== uchl3.L Ubiquitin carboxyl-terminal hydrolase, Xenopus laevis ==

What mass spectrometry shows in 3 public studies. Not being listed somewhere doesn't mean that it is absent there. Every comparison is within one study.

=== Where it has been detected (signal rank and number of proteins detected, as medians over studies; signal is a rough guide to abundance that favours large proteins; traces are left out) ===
- animal cap blastomeres [#88 of 740 (1 study)]
- oocytes [#340 of 5100 (1 study)]

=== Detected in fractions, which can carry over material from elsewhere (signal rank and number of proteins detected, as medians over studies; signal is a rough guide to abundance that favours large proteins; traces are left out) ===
- D11 blastomere, aspirated subcellular portion [#280 of 1200 (1 study)]